## Plasmodium falciparum PF3D7_1129400 (rRNA (Cytosine-C(5))-methyltransferase, putative)

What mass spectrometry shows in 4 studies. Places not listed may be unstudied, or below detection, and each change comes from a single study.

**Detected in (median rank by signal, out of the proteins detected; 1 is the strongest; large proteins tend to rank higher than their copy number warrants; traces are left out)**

- cultured cells  #890 of 3800 (2 studies, 560 to 1200)
- asexual blood stage (Plasmodium falciparum with Homo sapiens)  #1600 of 5900 (1 study)
- gametocytes  #1600 of 4300 (1 study)
- cultured cells (Plasmodium falciparum with Homo sapiens)  #1700 of 2500 (1 study)